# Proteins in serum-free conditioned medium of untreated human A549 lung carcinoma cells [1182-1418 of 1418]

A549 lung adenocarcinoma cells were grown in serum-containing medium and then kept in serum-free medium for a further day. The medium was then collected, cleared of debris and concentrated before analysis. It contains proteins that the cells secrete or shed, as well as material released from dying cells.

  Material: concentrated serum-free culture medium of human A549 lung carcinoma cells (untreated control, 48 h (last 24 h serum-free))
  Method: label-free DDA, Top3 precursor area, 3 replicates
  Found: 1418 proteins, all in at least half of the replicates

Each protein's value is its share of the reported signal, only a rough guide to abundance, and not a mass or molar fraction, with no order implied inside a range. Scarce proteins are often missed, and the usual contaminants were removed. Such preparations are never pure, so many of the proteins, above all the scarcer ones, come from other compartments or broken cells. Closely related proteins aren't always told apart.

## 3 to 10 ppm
  Alanyl-tRNA editing protein Aarsd1 (AARSD1)	annotated in: cytoplasm
  Putative protein-lysine deacylase ABHD14B (ABHD14B)	annotated in: cytoplasm and nucleus
  Abl interactor 1 (ABI1)	annotated in: cytoplasm and nucleus
  Aconitate hydratase, mitochondrial (ACO2)	annotated in: mitochondrion
  Low molecular weight phosphotyrosine protein phosphatase (ACP1)	annotated in: cytoplasm
  Arf-GAP domain and FG repeat-containing protein 1 (AGFG1)	annotated in: nucleus and cytoplasmic vesicle
  Anterior gradient protein 2 homolog (AGR2)	annotated in: secreted and endoplasmic reticulum
  Ferroptosis suppressor protein 1 (AIFM2)	annotated in: lipid droplet and cell membrane
  GTP:AMP phosphotransferase AK3, mitochondrial (AK3)	annotated in: mitochondrion
  Aldo-keto reductase family 1 member A1 (AKR1A1)	annotated in: cytoplasm and cytosol
  Acidic leucine-rich nuclear phosphoprotein 32 family member A (ANP32A)	annotated in: nucleus and cytoplasm
  Annexin A3 (ANXA3)
  DNA dC->dU-editing enzyme APOBEC-3C (APOBEC3C)	annotated in: nucleus and cytoplasm
  Adenine phosphoribosyltransferase (APRT)	annotated in: cytoplasm
  Rho GTPase-activating protein 1 (ARHGAP1)	annotated in: cytoplasm
  Actin-related protein 2/3 complex subunit 1A (ARPC1A)	annotated in: cytoplasm and cytoskeleton
  Sodium/potassium-transporting ATPase subunit beta-3 (ATP1B3)	annotated in: apical cell membrane and basolateral cell membrane
  Complement component 1 Q subcomponent-binding protein, mitochondrial (C1QBP)	annotated in: mitochondrion and nucleus
  F-actin-capping protein subunit alpha-2 (CAPZA2)
  Caspase-6 (CASP6)	annotated in: cytoplasm and nucleus
  Cell division cycle and apoptosis regulator protein 1 (CCAR1)	annotated in: cytoplasm and perinuclear region
  Copper chaperone for superoxide dismutase (CCS)	annotated in: cytoplasm
  Cyclin-dependent kinase 11A (CDK11A)	annotated in: cytoplasm and nucleus
  Cyclin-dependent kinase 9 (CDK9)	annotated in: nucleus and cytoplasm
  Protein CDV3 homolog (CDV3)	annotated in: cytoplasm
  Calponin-3 (CNN3)
  Coatomer subunit gamma-2 (COPG2)	annotated in: cytoplasm and cytosol
  Coatomer subunit zeta-1 (COPZ1)	annotated in: cytoplasm and Golgi
  Crk-like protein (CRKL)
  Citrate synthase, mitochondrial (CS)	annotated in: mitochondrion
  Cytochrome b5 (CYB5A)	annotated in: endoplasmic reticulum and microsome membrane
  Cytochrome b5 type B (CYB5B)	annotated in: mitochondrion
  Cytochrome c (CYCS)	annotated in: mitochondrion
  Cytochrome P450 2S1 (CYP2S1)	annotated in: endoplasmic reticulum and microsome membrane
  Dynactin subunit 2 (DCTN2)	annotated in: cytoplasm and cytoskeleton
  D-dopachrome decarboxylase (DDT)	annotated in: cytoplasm
  Protein DEK (DEK)	annotated in: nucleus
  DnaJ homolog subfamily C member 2 (DNAJC2)	annotated in: nucleus and cytoplasm
  Dynamin-1-like protein (DNM1L)	annotated in: cytoplasm and cytosol
  Dihydropyrimidinase-related protein 3 (DPYSL3)	annotated in: cytoplasm and cell projection
  Dual specificity protein phosphatase 3 (DUSP3)	annotated in: nucleus and cytoplasm
  Cytoplasmic dynein 1 light intermediate chain 2 (DYNC1LI2)	annotated in: cytoplasm and cytoskeleton
  EF-hand domain-containing protein D2 (EFHD2)	annotated in: membrane raft
  Interferon-induced, double-stranded RNA-activated protein kinase (EIF2AK2)	annotated in: cytoplasm and nucleus
  Eukaryotic initiation factor 4A-II (EIF4A2)
  Eukaryotic translation initiation factor 4E-binding protein 1 (EIF4EBP1)	annotated in: cytoplasm and nucleus
  Zinc phosphodiesterase ELAC protein 2 (ELAC2)	annotated in: mitochondrion and nucleus
  Elongin-C (ELOC)	annotated in: nucleus
  Endoplasmic reticulum-Golgi intermediate compartment protein 1 (ERGIC1)	annotated in: endoplasmic reticulum and Golgi
  NADPH:adrenodoxin oxidoreductase, mitochondrial (FDXR)	annotated in: mitochondrion
  Four and a half LIM domains protein 2 (FHL2)	annotated in: cytoplasm and nucleus
  Peptidyl-prolyl cis-trans isomerase FKBP1A (FKBP1A)	annotated in: cytoplasm and cytosol
  Galactokinase (GALK1)
  GRB10-interacting GYF protein 2 (GIGYF2)
  ARF GTPase-activating protein GIT1 (GIT1)	annotated in: cytoplasm and synapse
  Bifunctional UDP-N-acetylglucosamine 2-epimerase/N-acetylmannosamine kinase (GNE)	annotated in: cytoplasm and cytosol
  Glucosamine-6-phosphate deaminase 1 (GNPDA1)	annotated in: cytoplasm
  Glycogenin-1 (GYG1)	annotated in: cytoplasm and nucleus
  Trifunctional enzyme subunit alpha, mitochondrial (HADHA)	annotated in: mitochondrion
  Heme-binding protein 1 (HEBP1)	annotated in: cytoplasm
  Heme-binding protein 2 (HEBP2)	annotated in: cytoplasm and mitochondrion
  Protein HEXIM1 (HEXIM1)	annotated in: nucleus and cytoplasm
  3-hydroxyisobutyryl-CoA hydrolase, mitochondrial (HIBCH)	annotated in: mitochondrion
  Adenosine 5'-monophosphoramidase HINT2 (HINT2)	annotated in: mitochondrion
  Heterogeneous nuclear ribonucleoprotein U-like protein 2 (HNRNPUL2)	annotated in: nucleus
  Heterochromatin protein 1-binding protein 3 (HP1BP3)	annotated in: nucleus and chromosome
  MICOS complex subunit MIC60 (IMMT)	annotated in: mitochondrion
  Inverted formin-2 (INF2)	annotated in: cytoplasm and perinuclear region
  Inositol polyphosphate 1-phosphatase (INPP1)
  Interferon regulatory factor 2-binding protein 2 (IRF2BP2)	annotated in: cytoplasm and nucleus
  Inosine triphosphate pyrophosphatase (ITPA)	annotated in: cytoplasm
  Galectin-3 (LGALS3)	annotated in: cytoplasm and nucleus
  LIM and cysteine-rich domains protein 1 (LMCD1)	annotated in: cytoplasm and nucleus
  Lamin-B2 (LMNB2)	annotated in: nucleus
  Leucine-rich repeat-containing protein 59 (LRRC59)	annotated in: microsome membrane and endoplasmic reticulum
  Putative RNA-binding protein Luc7-like 1 (LUC7L)
  Luc7-like protein 3 (LUC7L3)	annotated in: nucleus
  Acyl-protein thioesterase 1 (LYPLA1)	annotated in: cytoplasm and cell membrane
  Lysosomal alpha-mannosidase (MAN2B1)	annotated in: lysosome
  Mitochondrial antiviral-signaling protein (MAVS)	annotated in: mitochondrion and peroxisome
  3-mercaptopyruvate sulfurtransferase (MPST)	annotated in: cytoplasm and mitochondrion
  Neutral cholesterol ester hydrolase 1 (NCEH1)	annotated in: cell membrane and microsome
  Negative elongation factor E (NELFE)	annotated in: nucleus and chromosome
  Neudesin (NENF)	annotated in: secreted and extracellular space
  Nucleolar and coiled-body phosphoprotein 1 (NOLC1)	annotated in: nucleus and nucleolus
  Nucleoplasmin-3 (NPM3)	annotated in: nucleus and nucleolus
  Glucocorticoid receptor (NR3C1)	annotated in: cytoplasm and nucleus
  Serine/threonine-protein kinase OSR1 (OXSR1)	annotated in: cytoplasm
  Platelet-activating factor acetylhydrolase IB subunit alpha2 (PAFAH1B2)	annotated in: cytoplasm
  Serine/threonine-protein kinase PAK 2 (PAK2)	annotated in: cytoplasm and nucleus
  Bifunctional 3'-phosphoadenosine 5'-phosphosulfate synthase 1 (PAPSS1)
  PDZ and LIM domain protein 7 (PDLIM7)	annotated in: cytoplasm and cytoskeleton
  Phosphorylated adapter RNA export protein (PHAX)	annotated in: nucleus and nucleoplasm
  Prohibitin 1 (PHB1)	annotated in: mitochondrion and nucleus
  PHD finger-like domain-containing protein 5A (PHF5A)	annotated in: nucleus
  Peptidyl-prolyl cis-trans isomerase NIMA-interacting 1 (PIN1)	annotated in: nucleus and cytoplasm
  Perilipin-3 (PLIN3)	annotated in: lipid droplet and endosome membrane
  Pyridoxal phosphate homeostasis protein (PLPBP)
  Plastin-1 (PLS1)	annotated in: cytoplasm and cell projection
  Protein PML (PML)	annotated in: nucleus and nucleoplasm
  Pyridoxine-5'-phosphate oxidase (PNPO)
  Serine/threonine-protein phosphatase 4 regulatory subunit 3A (PPP4R3A)	annotated in: cytoplasm and cytoskeleton
  cAMP-dependent protein kinase type I-alpha regulatory subunit (PRKAR1A)	annotated in: cell membrane
  Interferon-inducible double-stranded RNA-dependent protein kinase activator A (PRKRA)	annotated in: cytoplasm and perinuclear region
  Proline and serine-rich protein 2 (PROSER2)
  PC4 and SFRS1-interacting protein (PSIP1)	annotated in: nucleus
  PSME3-interacting protein (PSME3IP1)	annotated in: nucleus
  Dihydropteridine reductase (QDPR)
  Ran GTPase-activating protein 1 (RANGAP1)	annotated in: cytoplasm and nucleus
  Large ribosomal subunit protein eL31 (RPL31)	annotated in: cytoplasm
  Large ribosomal subunit protein eL8 (RPL7A)	annotated in: cytoplasm
  Large ribosomal subunit protein uL6 (RPL9)	annotated in: cytoplasm
  Small ribosomal subunit protein eS10 (RPS10)	annotated in: cytoplasm and nucleus
  SAP domain-containing ribonucleoprotein (SARNP)	annotated in: nucleus
  Succinate dehydrogenase [ubiquinone] flavoprotein subunit, mitochondrial (SDHA)	annotated in: mitochondrion
  Succinate dehydrogenase [ubiquinone] iron-sulfur subunit, mitochondrial (SDHB)	annotated in: mitochondrion
  SEC23-interacting protein (SEC23IP)	annotated in: cytoplasmic vesicle and copii-coated vesicle membrane
  Septin-11 (SEPTIN11)	annotated in: cytoplasm and cytoskeleton
  Secreted frizzled-related protein 4 (SFRP4)	annotated in: secreted
  SRA stem-loop-interacting RNA-binding protein, mitochondrial (SLIRP)	annotated in: mitochondrion and nucleus
  Survival of motor neuron-related-splicing factor 30 (SMNDC1)	annotated in: nucleus and cajal body
  WD40 repeat-containing protein SMU1 (SMU1)	annotated in: cytoplasm and nucleus
  Synaptosomal-associated protein 23 (SNAP23)	annotated in: cell membrane and synapse
  Small nuclear ribonucleoprotein E (SNRPE)	annotated in: cytoplasm and cytosol
  Sorting nexin-5 (SNX5)	annotated in: endosome and early endosome
  Sepiapterin reductase (SPR)	annotated in: cytoplasm
  Sorcin (SRI)	annotated in: cytoplasm and sarcoplasmic reticulum membrane
  Signal recognition particle subunit SRP72 (SRP72)	annotated in: cytoplasm and endoplasmic reticulum
  Serine/arginine repetitive matrix protein 2 (SRRM2)	annotated in: nucleus
  Serine/arginine-rich splicing factor 5 (SRSF5)	annotated in: nucleus
  Sulfiredoxin-1 (SRXN1)	annotated in: cytoplasm
  Signal transducing adapter molecule 1 (STAM)	annotated in: cytoplasm and early endosome membrane
  Striatin (STRN)	annotated in: cytoplasm and membrane
  Extracellular sulfatase Sulf-2 (SULF2)	annotated in: endoplasmic reticulum and Golgi
  Sulfotransferase 1A4 (SULT1A4)	annotated in: cytoplasm
  Transcription elongation regulator 1 (TCERG1)	annotated in: nucleus
  Transmembrane emp24 domain-containing protein 2 (TMED2)	annotated in: cytoplasmic vesicle membrane and cytoplasmic vesicle
  Transmembrane emp24 domain-containing protein 7 (TMED7)	annotated in: endoplasmic reticulum and Golgi
  Thioredoxin-related transmembrane protein 1 (TMX1)	annotated in: endoplasmic reticulum and mitochondrion
  DNA topoisomerase 1 (TOP1)	annotated in: nucleus and nucleolus
  Torsin-1A-interacting protein 1 (TOR1AIP1)	annotated in: nucleus
  Translationally-controlled tumor protein (TPT1)	annotated in: cytoplasm
  Heat shock protein 75 kDa, mitochondrial (TRAP1)	annotated in: mitochondrion
  Tubulin beta-6 chain (TUBB6)	annotated in: cytoplasm and cytoskeleton
  Ubiquitin-conjugating enzyme E2 H (UBE2H)
  Ubiquitin recognition factor in ER-associated degradation protein 1 (UFD1)	annotated in: nucleus and cytoplasm
  Cytochrome b-c1 complex subunit 2, mitochondrial (UQCRC2)	annotated in: mitochondrion
  Non-selective voltage-gated ion channel VDAC2 (VDAC2)	annotated in: mitochondrion and membrane
  WASH complex subunit 2A (WASHC2A)	annotated in: early endosome membrane and cell membrane
  Serine/threonine-protein kinase WNK1 (WNK1)	annotated in: cytoplasm and nucleus
  Zinc finger CCCH domain-containing protein 4 (ZC3H4)	annotated in: chromosome
  BUB3-interacting and GLEBS motif-containing protein ZNF207 (ZNF207)	annotated in: nucleus and chromosome
  Zinc finger protein 830 (ZNF830)	annotated in: nucleus and chromosome

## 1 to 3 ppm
  Acetyl-CoA acetyltransferase, cytosolic (ACAT2)	annotated in: cytoplasm and cytosol
  Aminoacyl tRNA synthase complex-interacting multifunctional protein 2 (AIMP2)	annotated in: cytoplasm and cytosol
  Retinaldehyde dehydrogenase 3 (ALDH1A3)	annotated in: cytoplasm
  Annexin A5 (ANXA5)
  Adipocyte plasma membrane-associated protein (APMAP)	annotated in: membrane
  Ankyrin repeat and SOCS box protein 9 (ASB9)	annotated in: mitochondrion
  Copper transport protein ATOX1 (ATOX1)
  ATP synthase F(1) complex subunit alpha, mitochondrial (ATP5F1A)	annotated in: mitochondrion and cell membrane
  3'(2'),5'-bisphosphate nucleotidase 1 (BPNT1)
  UPF0696 protein C11orf68 (C11orf68)
  CD2 antigen cytoplasmic tail-binding protein 2 (CD2BP2)	annotated in: cytoplasm and nucleus
  Cytoskeleton-associated protein 5 (CKAP5)	annotated in: cytoplasm and cytoskeleton
  Carboxymethylenebutenolidase homolog (CMBL)	annotated in: cytoplasm and cytosol
  Protein canopy homolog 2 (CNPY2)	annotated in: endoplasmic reticulum
  COP9 signalosome complex subunit 8 (COPS8)	annotated in: cytoplasm and nucleus
  Cytochrome c oxidase subunit 5A, mitochondrial (COX5A)	annotated in: mitochondrion
  Dihydrolipoyllysine-residue succinyltransferase component of 2-oxoglutarate dehydrogenase complex, mitochondrial (DLST)	annotated in: mitochondrion and nucleus
  DnaJ homolog subfamily C member 9 (DNAJC9)	annotated in: nucleus and cytoplasm
  Dynein light chain roadblock-type 1 (DYNLRB1)	annotated in: cytoplasm and cytoskeleton
  Enoyl-CoA hydratase, mitochondrial (ECHS1)	annotated in: mitochondrion
  Endoplasmic reticulum membrane protein complex subunit 7 (EMC7)	annotated in: endoplasmic reticulum
  Emerin (EMD)	annotated in: nucleus
  Epsin-1 (EPN1)	annotated in: cytoplasm and cell membrane
  Persulfide dioxygenase ETHE1, mitochondrial (ETHE1)	annotated in: cytoplasm and nucleus
  Fumarate hydratase, mitochondrial (FH)	annotated in: mitochondrion and cytoplasm
  Glutamine amidotransferase-like class 1 domain-containing protein 3B, mitochondrial (GATD3B)
  G patch domain-containing protein 8 (GPATCH8)
  Glyoxylate reductase/hydroxypyruvate reductase (GRHPR)
  Protein HTATIP2 (HTATIP2)	annotated in: cytoplasm
  E3 ubiquitin-protein ligase HUWE1 (HUWE1)	annotated in: cytoplasm and nucleus
  Intraflagellar transport protein 27 homolog (IFT27)	annotated in: cell projection and cilium
  Importin subunit alpha-6 (KPNA5)	annotated in: cytoplasm
  RNA polymerase-associated protein LEO1 (LEO1)	annotated in: nucleus
  Microsomal glutathione S-transferase 1 (MGST1)	annotated in: endoplasmic reticulum and mitochondrion
  Transport and Golgi organization protein 1 homolog (MIA3)	annotated in: endoplasmic reticulum
  NADH-ubiquinone oxidoreductase 75 kDa subunit, mitochondrial (NDUFS1)	annotated in: mitochondrion
  NFU1 iron-sulfur cluster scaffold homolog, mitochondrial (NFU1)	annotated in: mitochondrion and cytoplasm
  28S rRNA (cytosine(4447)-C(5))-methyltransferase (NOP2)	annotated in: nucleus and nucleolus
  Cancer-related nucleoside-triphosphatase (NTPCR)
  Nucleoporin p54 (NUP54)	annotated in: nucleus and nuclear pore complex
  Optineurin (OPTN)	annotated in: cytoplasm and perinuclear region
  Prolyl 4-hydroxylase subunit alpha-2 (P4HA2)	annotated in: endoplasmic reticulum
  RNA polymerase II-associated factor 1 homolog (PAF1)	annotated in: nucleus
  Partitioning defective 3 homolog (PARD3)	annotated in: cytoplasm and endomembrane system
  Pyruvate dehydrogenase E1 component subunit alpha, somatic form, mitochondrial (PDHA1)	annotated in: mitochondrion
  ATP-dependent 6-phosphofructokinase, liver type (PFKL)	annotated in: cytoplasm
  Peptidyl-prolyl cis-trans isomerase D (PPID)	annotated in: cytoplasm and nucleus
  Pre-mRNA-processing factor 40 homolog A (PRPF40A)	annotated in: nucleus
  Rho-related GTP-binding protein RhoC (RHOC)	annotated in: cell membrane and cleavage furrow
  Rho-related GTP-binding protein RhoG (RHOG)	annotated in: cell membrane
  Large ribosomal subunit protein eL36 (RPL36)	annotated in: cytoplasm and cytosol
  Small ribosomal subunit protein eS17 (RPS17)	annotated in: cytoplasm and nucleus
  Small ribosomal subunit protein eS24 (RPS24)	annotated in: cytoplasm and nucleus
  SAP30-binding protein (SAP30BP)	annotated in: nucleus
  Protein scribble homolog (SCRIB)	annotated in: cell membrane and cell junction
  Protein transport protein Sec16A (SEC16A)	annotated in: endoplasmic reticulum and Golgi
  Kanadaptin (SLC4A1AP)	annotated in: nucleus and cytoplasm
  Small acidic protein (SMAP)
  SWI/SNF-related matrix-associated actin-dependent regulator of chromatin subfamily E member 1 (SMARCE1)	annotated in: nucleus
  Small nuclear ribonucleoprotein Sm D2 (SNRPD2)	annotated in: cytoplasm and cytosol
  Serine/arginine-rich splicing factor 11 (SRSF11)	annotated in: nucleus
  Translocon-associated protein subunit alpha (SSR1)	annotated in: endoplasmic reticulum
  Translocon-associated protein subunit delta (SSR4)	annotated in: endoplasmic reticulum
  Tetratricopeptide repeat protein 1 (TTC1)
  Ubiquitin domain-containing protein UBFD1 (UBFD1)
  Ubiquilin-1 (UBQLN1)	annotated in: cytoplasm and nucleus
  Vesicle-associated membrane protein-associated protein B/C (VAPB)	annotated in: endoplasmic reticulum
  Non-selective voltage-gated ion channel VDAC1 (VDAC1)	annotated in: mitochondrion and cell membrane
  Actin-binding protein WASF2 (WASF2)	annotated in: cytoplasm and cytoskeleton
  WD repeat-containing protein 82 (WDR82)	annotated in: nucleus and chromosome

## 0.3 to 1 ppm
  Aldehyde dehydrogenase X, mitochondrial (ALDH1B1)	annotated in: mitochondrion
  Asparagine synthetase [glutamine-hydrolyzing] (ASNS)
  Lysosomal protective protein (CTSA)	annotated in: lysosome
  UDP-glucose 4-epimerase (GALE)
  Ragulator complex protein LAMTOR1 (LAMTOR1)	annotated in: lysosome and late endosome membrane
  DNA replication licensing factor MCM4 (MCM4)	annotated in: nucleus and chromosome
  5'-nucleotidase domain-containing protein 1 (NT5DC1)
  Nuclear transport factor 2 (NUTF2)	annotated in: cytoplasm and cytosol
  Programmed cell death protein 5 (PDCD5)
  Transmembrane emp24 domain-containing protein 10 (TMED10)	annotated in: endoplasmic reticulum and Golgi
  Ubiquitin carboxyl-terminal hydrolase 39 (USP39)	annotated in: nucleus

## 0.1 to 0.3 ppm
  Histone H2A type 2-C (H2AC20)	annotated in: nucleus and chromosome
  Serine/threonine-protein phosphatase 4 catalytic subunit (PPP4C)	annotated in: cytoplasm and nucleus
  Secretory carrier-associated membrane protein 3 (SCAMP3)	annotated in: membrane